Danio rerio mrps16 – Small ribosomal subunit protein bS16m

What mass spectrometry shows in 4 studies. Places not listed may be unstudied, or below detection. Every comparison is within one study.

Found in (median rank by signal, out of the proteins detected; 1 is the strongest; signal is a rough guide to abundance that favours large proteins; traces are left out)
- PAC2 cells [rank 1900 of 6400 (1 study)]
- larval trunk [rank 2300 of 5700 (1 study)]
- liver [rank 2700 of 5200 (1 study)]
- ventricle [rank 3300 of 5000 (1 study)]

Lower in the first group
- zebrafish PAC2 embryonic cell line cultured cells | day 18 (early stationary phase) vs day 7 (mid-exponential phase) | 1.6-fold (n=3)